## Protein content of whole young adult Caenorhabditis elegans, wild type and ceh-60 mutants combined [1-518 of 1036]

Whole populations of young adult C. elegans were lysed in RIPA buffer and their proteins measured, combining wild-type animals with animals carrying a nonsense mutation in ceh-60. CEH-60 is a PBX-type Hox cofactor that partners with UNC-62/MEIS in the adult intestine and is needed for high-level production of vitellogenins, the yolk precursor proteins made in the intestine and taken up by oocytes. Young adults are at the onset of reproduction, when yolk synthesis ramps up.

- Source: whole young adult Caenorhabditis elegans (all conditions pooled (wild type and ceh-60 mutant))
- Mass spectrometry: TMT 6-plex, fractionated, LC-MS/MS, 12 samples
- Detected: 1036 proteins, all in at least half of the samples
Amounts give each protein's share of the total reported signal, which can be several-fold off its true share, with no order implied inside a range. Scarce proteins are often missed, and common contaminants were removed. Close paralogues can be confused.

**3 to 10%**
unc-54 (Myosin-4).

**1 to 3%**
eef-2 (Elongation factor 2); hsp-1 (Heat shock protein hsp-1); vit-4 (Vitellogenin-4); vit-6 (Vitellogenin-6).

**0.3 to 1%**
act-2 (Actin-2); act-5 (Actin); ahcy-1 (Adenosylhomocysteinase); alh-8 (Probable methylmalonate-semialdehyde/malonate-semialdehyde dehydrogenase [acylating], mitochondrial); anc-1 (Nuclear anchorage protein 1); ant-1.1 (Adenine Nucleotide Translocator); atp-1 (ATP synthase subunit alpha, mitochondrial); atp-2 (ATP synthase subunit beta, mitochondrial); cdc-48.1 (Transitional endoplasmic reticulum ATPase homolog 1); clik-1 (CaLponIn-liKe proteins); crt-1 (Calreticulin); dct-16 (DAF-16/FOXO Controlled, germline Tumor affecting); dim-1 (Disorganized muscle protein 1); eat-6 (Sodium/potassium-transporting ATPase subunit alpha); eef-1A.1 (Elongation factor 1-alpha); eef-1B.2 (Probable elongation factor 1-beta/1-delta 2); eef-1G (Probable elongation factor 1-gamma); enol-1 (Enolase); F01G4.6 (Phosphate carrier protein, mitochondrial).
F46H5.3 (Probable arginine kinase F46H5.3); far-2 (Fatty-acid and retinol-binding protein 2); gdh-1 (Glutamate dehydrogenase); gpd-3/gpd-2 (Glyceraldehyde-3-phosphate dehydrogenase 3); hsp-3 (Heat shock 70 kDa protein C); hsp-6 (Heat shock protein hsp-6); hsp-60 (Chaperonin homolog Hsp-60, mitochondrial); hsp-90 (Heat shock protein 90); idh-1 (Isocitrate dehydrogenase); imb-3 (IMportin Beta family); lev-11 (Tropomyosin isoforms a/b/d/f); mel-32 (Serine hydroxymethyltransferase); mlc-1 (Myosin regulatory light chain 1); mlc-3 (Myosin, essential light chain); msp-49/msp-19/msp-152/… (Major sperm protein 49); myo-1 (Myosin-1); myo-2 (Myosin-2); myo-3 (Myosin-3); npa-1 (Nematode Polyprotein Allergen related).
pab-1 (Polyadenylate-binding protein); par-5 (14-3-3-like protein 1); pck-2 (Phosphoenolypyruvate CarboxyKinase); pdi-1 (Protein disulfide-isomerase 1); pdi-2 (Protein disulfide-isomerase 2); rack-1 (Small ribosomal subunit protein RACK1); rbm-3.2 (RNA Binding Motif protein homolog); rpl-10a (Large ribosomal subunit protein uL1); rpl-28 (Large ribosomal subunit protein eL28); rpl-3 (Large ribosomal subunit protein uL3); rpl-4 (Large ribosomal subunit protein uL4); rpl-5 (Large ribosomal subunit protein uL18); rpl-6 (Large ribosomal subunit protein eL6); rpl-7 (Large ribosomal subunit protein uL30); rpl-7A (Large ribosomal subunit protein eL8); rpl-8 (Large ribosomal subunit protein uL2); rplp-0 (Large ribosomal subunit protein uL10); rps-0 (Small ribosomal subunit protein uS2); rps-11 (Ribosomal Protein, Small subunit).
rps-12 (Small ribosomal subunit protein eS12); rps-17 (Small ribosomal subunit protein eS17); rps-2 (Small ribosomal subunit protein uS5); rps-3 (Small ribosomal subunit protein uS3); rps-3A (Small ribosomal subunit protein eS1); rps-4 (Small ribosomal subunit protein eS4); rps-5 (Small ribosomal subunit protein uS7); rps-6 (Small ribosomal subunit protein eS6); rps-8 (Small ribosomal subunit protein eS8); sca-1 (Calcium-transporting ATPase); tbb-1 (Tubulin beta chain); tct-1 (Translationally-controlled tumor protein homolog); tkt-1 (TransKeTolase homolog); ubq-2/ubq-1 (Ubiquitin-ribosomal protein eL40 fusion protein); unc-15 (Paramyosin); unc-87 (Protein unc-87); vgln-1 (ViGiLN homolog); vha-13 (V-type proton ATPase catalytic subunit A); vit-2 (Vitellogenin-2).

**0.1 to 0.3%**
acaa-2 (ACetyl-CoA Acyltransferase 2 homolog); acbp-1 (Acyl-CoA-binding protein homolog 1); acdh-1 (Acyl CoA DeHydrogenase); acer-1 (ACEtyl-CoA Regulator); aco-1 (Cytoplasmic aconitate hydratase); aco-2 (Probable aconitate hydratase, mitochondrial); aldo-1 (Fructose-bisphosphate aldolase 1); aldo-2 (Fructose-bisphosphate aldolase 2); alh-1 (ALdehyde deHydrogenase); alh-9 (Putative aldehyde dehydrogenase family 7 member A1 homolog); ard-1 (Alcohol/Ribitol Dehydrogenase family); asb-2 (ATP synthase F(0) complex subunit B2, mitochondrial); asp-1 (Aspartic protease 1); atn-1 (Alpha-actinin, sarcomeric); atp-3 (ATP synthase subunit); atp-4 (ATP synthase subunit); atp-5 (ATP synthase subunit).
C07D8.6 (NADP-dependent oxidoreductase domain-containing protein); calu-1 (CALUmenin (Calcium-binding protein) homolog); car-1 (Protein LSM14 homolog car-1); cct-1 (T-complex protein 1 subunit alpha); cct-2 (T-complex protein 1 subunit beta); cct-3 (T-complex protein 1 subunit gamma); cct-5 (T-complex protein 1 subunit epsilon); cct-6 (T-complex protein 1 subunit zeta); cct-7 (T-complex protein 1 subunit eta); cct-8 (T-complex protein 1 subunit theta); CELE_F36A2.7 (Cytochrome c oxidase subunit 4); CELE_F57F4.4 (Bacterial colonization factor); CELE_R07H5.8 (Adenosine kinase); CELE_W08E12.7 (Peptidase M24 domain-containing protein); CELE_Y37E3.8 (Large ribosomal subunit protein uL15); CELE_Y69A2AR.18 (F-ATPase gamma subunit); CELE_ZK909.3 (Guanosine-3',5'-bis(diphosphate) 3'-pyrophosphohydrolase MESH1).
cgh-1 (ATP-dependent RNA helicase cgh-1); chc-1 (Probable clathrin heavy chain 1); cox-4 (Cytochrome OXidase assembly protein); cpn-3 (Calponin-homology (CH) domain-containing protein); cts-1 (Probable citrate synthase, mitochondrial); ctsa-1.1 (Serine carboxypeptidase ctsa-1.1); cyc-2.1 (Cytochrome c 2.1); cyn-5 (Peptidyl-prolyl cis-trans isomerase 5); cyn-7 (Peptidyl-prolyl cis-trans isomerase 7); dct-18 (DAF-16/FOXO Controlled, germline Tumor affecting); dkc-1 (Putative H/ACA ribonucleoprotein complex subunit 4); ech-6 (Probable enoyl-CoA hydratase, mitochondrial); egl-45 (Eukaryotic translation initiation factor 3 subunit A); enpl-1 (Endoplasmin homolog); F27D4.1 (Probable electron transfer flavoprotein subunit alpha, mitochondrial); F37C4.5 (Protein F37C4.5); F58F12.1 (ATP synthase subunit delta, mitochondrial).
far-1 (Fatty-acid and retinol-binding protein 1); fasn-1 (Fatty Acid SyNthase); fib-1 (rRNA 2'-O-methyltransferase fibrillarin); fkb-5 (Peptidylprolyl isomerase); fln-1 (FiLamiN (Actin binding protein) homolog); ftt-2 (14-3-3-like protein 2); fum-1 (Probable fumarate hydratase, mitochondrial); glp-4 (Valine--tRNA ligase); gsr-1 (Glutathione reductase, mitochondrial); hach-1 (3-hydroxyisobutyryl-CoA hydrolase, mitochondrial); his-1 (Histone H4); his-48/his-41 (Probable histone H2B 4); hprt-1 (Hypoxanthine phosphoribosyltransferase); hsp-110 (Heat shock protein 110); icd-1 (Transcription factor BTF3 homolog); idha-1 (Probable isocitrate dehydrogenase [NAD] subunit alpha, mitochondrial); ifb-1 (Intermediate filament protein ifb-1).
inf-1 (Eukaryotic initiation factor 4A); lbp-2/lbp-1 (Fatty acid-binding protein homolog 2); lbp-6 (Fatty acid-binding protein homolog 6); lea-1 (Plant Late Embryo Abundant (LEA) related); lec-1 (32 kDa beta-galactoside-binding lectin); lec-2 (Galectin); lmn-1 (Lamin-1); mai-2 (ATPase inhibitor mai-2, mitochondrial); mdh-1 (Malate dehydrogenase, cytoplasmic); mdh-2 (Malate dehydrogenase, mitochondrial); mig-6 (Papilin); mup-2 (Troponin T); nap-1 (Nucleosome Assembly Protein); ndk-1 (Nucleoside diphosphate kinase); nex-1 (Annexin); nlp-77 (Neuropeptide-Like Protein); nmy-1 (Non-muscle MYosin).
nol-56 (Nucleolar protein 56); nol-58 (NucleOLar protein); nuo-1 (NADH dehydrogenase [ubiquinone] flavoprotein 1, mitochondrial); nuo-5 (NADH Ubiquinone Oxidoreductase); oatr-1 (Probable ornithine aminotransferase, mitochondrial); ola-1 (Obg-like ATPase 1); pas-4 (Proteasome subunit alpha type-7); pas-5 (Proteasome subunit alpha type-5); pcca-1 (Propionyl-CoA carboxylase alpha chain, mitochondrial); pck-1 (Phosphoenolypyruvate CarboxyKinase); pdi-3 (Protein disulfide-isomerase); pdi-6 (Protein disulfide-isomerase A6 homolog); pes-9 (Patterned Expression Site); pgk-1 (Probable phosphoglycerate kinase); phb-1 (Mitochondrial prohibitin complex protein 1); pmt-1 (Phosphoethanolamine N-methyltransferase 1); pmt-2 (Phosphoethanolamine N-methyltransferase 2).
prdx-2 (Peroxiredoxin prdx-2); pud-1.2 (Protein Up-regulated in Daf-2(Gf)); pud-2.1 (Protein Up-regulated in Daf-2(Gf)); pyk-1 (Pyruvate kinase); pyp-1 (Inorganic pyrophosphatase 1); rars-1 (Probable arginine--tRNA ligase, cytoplasmic); rla-2 (Ribosomal protein, Large subunit, Acidic (P1)); rme-1 (Receptor Mediated Endocytosis); rpl-10L (Large ribosomal subunit protein uL16); rpl-13 (Large ribosomal subunit protein eL13); rpl-13A (Large ribosomal subunit protein uL13); rpl-14 (Ribosomal Protein, Large subunit); rpl-15 (Large ribosomal subunit protein eL15); rpl-17 (Large ribosomal subunit protein uL22); rpl-18 (Large ribosomal subunit protein eL18); rpl-18A (Large ribosomal subunit protein eL20); rpl-19 (Large ribosomal subunit protein eL19).
rpl-21 (Large ribosomal subunit protein eL21); rpl-22 (Large ribosomal subunit protein eL22); rpl-23 (Large ribosomal subunit protein uL14); rpl-23A.2 (Large ribosomal subunit protein uL23B); rpl-24 (Large ribosomal subunit protein eL24); rpl-26 (Large ribosomal subunit protein uL24); rpl-27 (Large ribosomal subunit protein eL27); rpl-30 (Ribosomal Protein, Large subunit); rpl-32 (Ribosomal Protein, Large subunit); rpl-35 (Large ribosomal subunit protein uL29); rpl-36 (Large ribosomal subunit protein eL36); rpl-37A (Large ribosomal subunit protein eL43); rpl-9 (Large ribosomal subunit protein uL6); rplp-1 (Large ribosomal subunit protein P1); rplp-2.1 (Large ribosomal subunit protein P2); rps-10 (Ribosomal Protein, Small subunit); rps-13 (Small ribosomal subunit protein uS15).
rps-14 (Small ribosomal subunit protein uS11); rps-15 (Small ribosomal subunit protein uS19); rps-16 (Small ribosomal subunit protein uS9); rps-18 (Ribosomal Protein, Small subunit); rps-19 (Small ribosomal subunit protein eS19); rps-20 (Ribosomal Protein, Small subunit); rps-22 (Ribosomal Protein, Small subunit); rps-23 (Small ribosomal subunit protein uS12); rps-24 (Ribosomal Protein, Small subunit); rps-26 (Small ribosomal subunit protein eS26); rps-29 (Ribosomal Protein, Small subunit); rps-7 (Small ribosomal subunit protein eS7); rps-9 (Small ribosomal subunit protein uS4); sams-1 (Probable S-adenosylmethionine synthase 1); sgt-1 (Small Glutamine-rich Tetratrico repeat protein); snu-13 (Small nuclear ribonucleoprotein associated homolog 13); spc-1 (SPeCtrin).
spp-5 (SaPosin-like Protein family); sqd-1 (Homologous to Drosophila SQD (Squid) protein); tba-2 (Tubulin alpha-2 chain); tnt-2 (TropoNin T); tsn-1 (Tudor Staphylococcal Nuclease homolog); ttn-1 (Titin homolog); tufm-1 (Elongation factor Tu homologue); uba-1 (UBA (Human ubiquitin) related); ucr-1 (Cytochrome b-c1 complex subunit 1, mitochondrial); unc-27 (Troponin I 2); vdac-1 (Probable voltage-dependent anion-selective channel); vha-10 (Probable V-type proton ATPase subunit G); vha-11 (V-type proton ATPase subunit C); vha-12 (V-type proton ATPase subunit B 1); vha-8 (V-type proton ATPase subunit E); vig-1 (VIG (Drosophila Vasa Intronic Gene) ortholog).

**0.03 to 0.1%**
aars-2 (Alanine--tRNA ligase, cytoplasmic); aass-1 (AminoAdipate-Semialdehyde Synthase homolog); abcf-2 (ABC transporter, class F); AC3.5 (Aminopeptidase-like protein AC3.5); acbp-3 (Acyl-CoA-binding protein homolog 3); acdh-10 (Probable medium-chain specific acyl-CoA dehydrogenase 10, mitochondrial); acdh-12 (Acyl CoA DeHydrogenase); acly-1 (Probable ATP-citrate synthase); acs-5 (Fatty Acid CoA Synthetase family); adh-5 (Alcohol dehydrogenase class-3); adsl-1 (Adenylosuccinate lyase); adss-1 (Adenylosuccinate synthetase); alh-12 (ALdehyde deHydrogenase); alh-4 (Aldehyde dehydrogenase); arf-1 (ADP-ribosylation factor 1-like 2); arf-3 (ADP-Ribosylation Factor related); asb-1 (ATP synthase F(0) complex subunit B1, mitochondrial); asp-3 (Aspartic protease 3); baf-1 (Barrier-to-autointegration factor 1); C04G2.9 (Nematode Specific Peptide family); C06G3.5 (adenosine deaminase); C23G10.2 (RutC family protein C23G10.2); C28H8.3 (Uncharacterized helicase C28H8.3); C29F7.2 (CHK kinase-like domain-containing protein); C31C9.2 (D-3-phosphoglycerate dehydrogenase); C32F10.8 (alanine transaminase); C34C12.8 (GrpE protein homolog, mitochondrial); C35B1.5 (Thioredoxin domain-containing protein).
cand-1 (Cullin-associated NEDD8-dissociated protein 1); cars-1 (Cysteinyl Amino-acyl tRNA Synthetase); cct-4 (T-complex protein 1 subunit delta); cdc-48.2 (Transitional endoplasmic reticulum ATPase homolog 2); CELE_F23C8.5 (Electron transfer flavoprotein subunit beta); CELE_F29B9.11 (Cytochrome c oxidase polypeptide VIIc); CELE_F44E7.4 (Insulin-degrading enzyme); CELE_F45H10.2 (Cytochrome b-c1 complex subunit 8); CELE_F55H12.4 (DB domain-containing protein); CELE_F59C6.5 (NADH dehydrogenase [ubiquinone] 1 beta subcomplex subunit 10); CELE_K08E3.5 (UTP--glucose-1-phosphate uridylyltransferase); CELE_K10C2.1 (Carboxypeptidase); CELE_K12C11.1 (Xaa-Pro dipeptidase); CELE_R04F11.2 (ATP synthase F(0) complex subunit e, mitochondrial); CELE_R06C1.4 (RRM domain-containing protein); CELE_T02H6.11 (Cytochrome b-c1 complex subunit 7); CELE_T08G11.1 (Vacuolar protein sorting-associated protein 13); CELE_T08H10.1 (NADP-dependent oxidoreductase domain-containing protein); CELE_T09B4.8 (Alanine--glyoxylate aminotransferase 2, mitochondrial); CELE_T19B10.2 (DUF19 domain-containing protein); CELE_W10C8.5 (arginine kinase); CELE_Y22D7AL.10 (10 kDa heat shock protein, mitochondrial); CELE_Y43F4B.5 (Phosphoglucomutase-2); CELE_Y54E5A.5 (Polysaccharide biosynthesis domain-containing protein); CELE_Y55F3AM.13 (FH2 domain-containing protein); CELE_Y65B4A.6 (RNA helicase); CELE_ZC247.1 (63 kDa sperm flagellar membrane protein); CELE_ZK6.11 (CUB_2 domain-containing protein).
cey-1 (C. Elegans Y-box); cey-2 (C. Elegans Y-box); cey-3 (C. Elegans Y-box); cey-4 (C. Elegans Y-box); chdp-1 (Calponin homology domain-containing protein); cif-1 (COP9/Signalosome and eIF3 complex-shared subunit 1); clec-63 (C-type LECtin); clic-1 (Clathrin light chain); clik-2 (Calponin-like protein clik-2); clu-1 (Clustered mitochondria protein homolog); col-106 (COLlagen); copa-1 (Coatomer subunit alpha); copb-2 (Probable coatomer subunit beta'); copg-1 (Probable coatomer subunit gamma); cox-5A (Cytochrome c oxidase subunit 5A, mitochondrial); cox-6c (Cytochrome OXidase assembly protein); cpg-2 (Chondroitin proteoglycan-2); cri-3 (Conserved regulator of innate immunity protein 3); cth-2 (Putative cystathionine gamma-lyase 2); cyc-1 (CYtochrome C); cyn-3 (Peptidyl-prolyl cis-trans isomerase 3); cytb-5.2 (YTochrome B); dhc-1 (Dynein heavy chain, cytoplasmic); dhs-28 (DeHydrogenases, Short chain); dlat-1 (Dihydrolipoyllysine-residue acetyltransferase component of pyruvate dehydrogenase complex, mitochondrial); dld-1 (Dihydrolipoyl dehydrogenase, mitochondrial); dlst-1 (DihydroLipoamide S-SuccinylTransferase); dnj-12 (DNaJ domain (Prokaryotic heat shock protein)).
dpyd-1 (Dihydropyrimidine dehydrogenase [NADP(+)]); dsc-4 (Microsomal triglyceride transfer protein homolog); ears-1 (Glutamyl(E) Amino-acyl tRNA Synthetase); ech-1.2 (Enoyl-CoA Hydratase); eel-1 (Enhancer of EfL-1 mutant phenotype); eif-2alpha (Eukaryotic Initiation Factor); eif-3.B (Eukaryotic translation initiation factor 3 subunit B); eif-3.C (Eukaryotic translation initiation factor 3 subunit C); eif-3.j (Eukaryotic Initiation Factor); eif-3.L (Eukaryotic translation initiation factor 3 subunit L); elo-1 (Long chain fatty acid elongase 1); erfa-1 (Eukaryotic peptide chain release factor subunit 1); F09B12.3 (Putative phospholipase B-like 2); F09E5.3 (Putative deoxyribose-phosphate aldolase); fah-1 (Fumarylacetoacetase); far-6 (Fatty Acid/Retinol binding protein); fars-3 (Phenylalanine--tRNA ligase beta subunit); fat-6 (Delta(9)-fatty-acid desaturase fat-6); fbp-1 (Fructose-1,6-BiPhosphatase); gale-1 (UDP-glucose 4-epimerase); gars-1 (Glycine--tRNA ligase); gcn-1 (GCN (Yeast General Control Nondrepressible) homolog); gdi-1 (Rab GDP dissociation inhibitor); glh-1 (ATP-dependent RNA helicase glh-1); gln-3 (Glutamine synthetase); glrx-10 (Glutaredoxin-1); gmpr-1 (GMP reductase); gpi-1 (Glucose-6-phosphate isomerase).
gst-1 (Glutathione S-transferase P); gst-10 (Glutathione S-transferase P 10); gst-27 (Glutathione S-Transferase); gst-7/gst-8 (Probable glutathione S-transferase 7); gta-1 (Probable 4-aminobutyrate aminotransferase, mitochondrial); gtbp-1 (Ras GTPase-activating protein-binding protein gtbp-1); hel-1 (Spliceosome RNA helicase DDX39B homolog); hip-1 (Hsp-70 Interacting Protein homolog); his-3 (Histone H2A); his-40 (Histone H3); hpd-1 (4-hydroxyphenylpyruvate dioxygenase); hphd-1 (Hydroxyacid-oxoacid transhydrogenase, mitochondrial); hpo-34 (ZM domain-containing protein); hrp-2 (HnRNP A1 homolog); hrpk-1 (Heterogeneous nuclear ribonucleoprotein K homolog); hsp-4 (Endoplasmic reticulum chaperone BiP homolog); iars-1 (Isoleucine--tRNA ligase, cytoplasmic); icd-2 (Nascent polypeptide-associated complex subunit alpha); icl-1 (Bifunctional glyoxylate cycle protein); idhb-1 (Probable isocitrate dehydrogenase [NAD] subunit beta, mitochondrial); idhg-1 (Isocitrate dehydrogenase); ifa-1 (Intermediate filament protein ifa-1); iff-1 (Eukaryotic translation initiation factor 5A-1); iff-2 (Eukaryotic translation initiation factor 5A-2); ifg-1 (Initiation Factor 4G (eIF4G) family); immt-1 (MICOS complex subunit MIC60-1); ipgm-1 (2,3-bisphosphoglycerate-independent phosphoglycerate mutase); isp-1 (Cytochrome b-c1 complex subunit Rieske, mitochondrial).
K12H4.7 (Putative serine protease K12H4.7); kars-1 (Lysine--tRNA ligase); kat-1 (Acetyl-CoA acetyltransferase homolog, mitochondrial); ketn-1 (Kettin homolog); lam-1 (LAMinin related. See also lmb); lam-2 (Laminin-like protein lam-2); lap-2 (Putative aminopeptidase W07G4.4); larp-1 (La-related protein 1); lbp-3 (Fatty acid-binding protein homolog 3); lbp-9 (Fatty acid-binding protein homolog 9); ldh-1 (L-lactate dehydrogenase); ldp-1 (Lipid droplet localized protein); lec-4 (Galectin); lec-6 (Galectin); lec-9 (Galectin); let-754 (Adenylate kinase); lsm-7 (LSM Sm-like protein); lsm-8 (U6 snRNA-associated Sm-like protein LSm8); map-2 (Methionine aminopeptidase 2); mars-1 (Methionine--tRNA ligase, cytoplasmic); mccc-2 (Probable methylcrotonoyl-CoA carboxylase beta chain, mitochondrial); mlc-2 (Myosin regulatory light chain 2); mlp-1 (MLP/CRP family (Muscle LIM Protein/Cysteine-rich Protein)); msd-2 (Major Sperm protein Domain containing); msra-1 (Methionine Sulfoxide Reductase A); mthf-1 (Probable methylenetetrahydrofolate reductase (NADPH)); mua-6 (Intermediate filament protein ifa-2); myo-5 (MYOsin heavy chain structural genes).
nduv-2 (Probable NADH dehydrogenase [ubiquinone] flavoprotein 2, mitochondrial); nep-17 (NEPrilysin metallopeptidase family); nst-1 (Guanine nucleotide-binding protein-like 3 homolog); nucl-1 (Nucleolin homolog 1); ogdh-1 (2-oxoglutarate dehydrogenase, mitochondrial); ostb-1 (Dolichyl-diphosphooligosaccharide--protein glycosyltransferase 48 kDa subunit); paa-1 (Probable serine/threonine-protein phosphatase PP2A regulatory subunit); pam-1 (Puromycin-sensitive aminopeptidase); pars-1 (Prolyl Amino-acyl tRNA Synthetase); pas-2 (Proteasome subunit alpha type-2); pas-3 (Proteasome subunit alpha type-4); pas-6 (Proteasome subunit alpha type-1); pat-10 (Paralysed Arrest at Two-fold); pccb-1 (Propionyl Coenzyme A Carboxylase Beta subunit); pdha-1 (Probable pyruvate dehydrogenase E1 component subunit alpha, mitochondrial); perm-4 (PERMeable eggshell); pfd-3 (Probable prefoldin subunit 3); pfk-1.1 (ATP-dependent 6-phosphofructokinase 1); pfn-1 (Profilin-1); pgl-1 (Guanyl-specific ribonuclease pgl-1); plin-1 (Perilipin-1 homolog); plp-1 (Transcriptional activator plp-1); pod-2 (Acetyl-CoA carboxylase); prdx-3 (Probable peroxiredoxin prdx-3); prmt-1 (Protein arginine N-methyltransferase 1); pygl-1 (Alpha-1,4 glucan phosphorylase); pyr-1 (Multifunctional protein pyr-1); qars-1 (Probable glutamine--tRNA ligase).
qdpr-1 (Quinoid DihydroPteridine Reductase); R12E2.11 (Orotate phosphoribosyltransferase); rab-1 (RAB family); ran-1 (GTP-binding nuclear protein ran-1); rbm-3.1 (RNA Binding Motif protein homolog); ret-1 (Reticulon-like protein); rho-1 (Ras-like GTP-binding protein rhoA); ribo-1 (Dolichyl-diphosphooligosaccharide--protein glycosyltransferase subunit 1); ril-1 (RNAi-Induced Longevity); rmd-2 (Regulator of Microtubule Dynamics); rpl-11.1/rpl-11.2 (Large ribosomal subunit protein uL5A); rpl-12 (Large ribosomal subunit protein uL11); rpl-23A.1 (Large ribosomal subunit protein uL23A); rpl-31 (Large ribosomal subunit protein eL31); rpl-34 (Ribosomal Protein, Large subunit); rpl-35A (Large ribosomal subunit protein eL33); rpl-36A (Large ribosomal subunit protein eL42); rpl-37.2 (Large ribosomal subunit protein eL37); rpl-38 (Large ribosomal subunit protein eL38); rpn-6.1 (Probable 26S proteasome regulatory subunit rpn-6.1); rpn-8 (Proteasome Regulatory Particle, Non-ATPase-like); rps-21 (Small ribosomal subunit protein eS21); rps-25 (Small ribosomal subunit protein eS25); rps-27 (Small ribosomal subunit protein eS27); rps-27A (Ubiquitin-like protein 1-ribosomal protein eS31 fusion protein); rps-30 (40S ribosomal protein S30); rpt-3 (Probable 26S proteasome regulatory subunit 6B); rpt-4 (Probable 26S proteasome regulatory subunit 10B).
rpt-5 (26S protease regulatory subunit 6A); rsp-3 (Probable splicing factor, arginine/serine-rich 3); sar-1 (Small COPII coat GTPase SAR1); sars-1 (Probable serine--tRNA ligase, cytoplasmic); scpl-4 (Mitochondrial import inner membrane translocase subunit TIM50); sdha-1 (Succinate dehydrogenase [ubiquinone] flavoprotein subunit, mitochondrial); sdhb-1 (Succinate dehydrogenase [ubiquinone] iron-sulfur subunit, mitochondrial); sec-61 (Yeast SEC homolog); sft-4 (Surfeit locus protein 4 homolog); snr-7 (Probable small nuclear ribonucleoprotein G); sod-1 (Superoxide dismutase [Cu-Zn]); spp-10 (SaPosin-like Protein family); spp-17 (SaPosin-like Protein family); ssb-1 (Sjogren Syndrome antigen B homolog); sti-1 (Stress-induced-phosphoprotein 1); suca-1 (Succinate--CoA ligase [ADP-forming] subunit beta, mitochondrial); sucg-1 (Succinate--CoA ligase [GDP-forming] subunit beta, mitochondrial); sucl-1 (Succinate--CoA ligase [ADP/GDP-forming] subunit alpha, mitochondrial); T25B9.9 (6-phosphogluconate dehydrogenase, decarboxylating); tald-1 (Transaldolase); tba-1 (Tubulin alpha chain); tba-7 (Tubulin alpha chain); tbb-2/tbb-4 (Tubulin beta-2 chain); tin-13 (Mitochondrial import inner membrane translocase subunit tim-13); tpi-1 (Triosephosphate isomerase); trap-1 (TRanslocon-Associated Protein); trap-3 (TRanslocon-Associated Protein); trap-4 (TRanslocon-Associated Protein).
txdc-12.1 (ThioredoXin Domain Containing protein homolog); txl-1 (ThioredoXin-Like); unc-22 (Twitchin); unc-60 (Actin-depolymerizing factor 2, isoform c); unc-70 (Spectrin beta chain); vab-10 (Spectrin beta chain); vha-15 (Probable V-type proton ATPase subunit H 2); vha-2 (V-type proton ATPase 16 kDa proteolipid subunit c 3); vha-5 (V-type proton ATPase 116 kDa subunit a 2); vha-9 (Probable V-type proton ATPase subunit F); vit-1 (Vitellogenin-1); vit-3 (Vitellogenin-3); vit-5 (Vitellogenin-5); Y48A6B.3 (Putative H/ACA ribonucleoprotein complex subunit 2-like protein); Y54F10AM.8 (Putative phospholipase B-like 3); ZC434.8 (Probable arginine kinase ZC434.8).

Values are each protein's share of the total measured protein signal, not absolute amounts. Body-wall muscle myosin heavy chain UNC-54 leads the list by a wide margin, with tropomyosin, paramyosin, actins and MYO-3 further down among the most abundant proteins, as expected for an animal with a large mass of muscle. Vitellogenins VIT-4, VIT-6 and VIT-2 rank among the most abundant proteins even though half the material comes from ceh-60 mutants, which make far less yolk, so wild-type adults alone would likely rank them higher still. Translation factors, ribosomal proteins, chaperones and mitochondrial ATP synthase subunits fill much of the remaining top.